## mnmC – tRNA 5-methylaminomethyl-2-thiouridine biosynthesis bifunctional protein MnmC, Acinetobacter baumannii

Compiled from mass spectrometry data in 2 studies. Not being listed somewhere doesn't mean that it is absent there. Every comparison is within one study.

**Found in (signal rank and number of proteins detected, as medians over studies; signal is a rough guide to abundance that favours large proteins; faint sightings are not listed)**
cultured cells | no. 1500 of 2200 (1 study)

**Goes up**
whole-cell lysates of Acinetobacter baumannii AB5075 grown in LB; surA skp degP triple knockout vs wild type: quantified only in triple knockout (n=3)

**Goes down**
Acinetobacter baumannii ATCC 19606 cells; xanthocillin X-resistant mutants vs wild type: 1.6× (n=4)